**Drosophila melanogaster Small nuclear ribonucleoprotein F (SmF) [Q24297]**

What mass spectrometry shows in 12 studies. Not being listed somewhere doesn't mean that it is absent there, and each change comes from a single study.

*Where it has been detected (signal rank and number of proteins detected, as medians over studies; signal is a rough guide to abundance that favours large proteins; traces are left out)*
- embryo  no. 950 of 1600 (1 study)
- preblastoderm embryo extract  no. 1600 of 2500 (1 study)
- S2R+ cells  no. 2500 of 4300 (1 study)
- head  no. 3000 of 5300 (3 studies, 2000 to 4200)
- testis  no. 3700 of 5700 (1 study)

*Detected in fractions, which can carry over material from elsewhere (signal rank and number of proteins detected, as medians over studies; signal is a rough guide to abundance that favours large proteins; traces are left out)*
- embryo, nucleus  no. 220 of 3600 (1 study)
- Kc167 cells, nucleus  no. 660 of 3600 (1 study)

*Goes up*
- midguts of w1118 Drosophila melanogaster animals; 0 h RPF vs -4 h RPF: 1.6-fold (n=4)

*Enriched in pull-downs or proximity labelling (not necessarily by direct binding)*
- oligo-dT polyA+ RNA pull-downs from Drosophila S2 cells; formaldehyde crosslinked vs non-crosslinked: quantified only in FA (n=3)
- anti-HA pull-downs from wing imaginal discs of third-instar Drosophila melanogaster larvae; SmD3::HA pull-down vs no-tag control: 5.3-fold (n=4)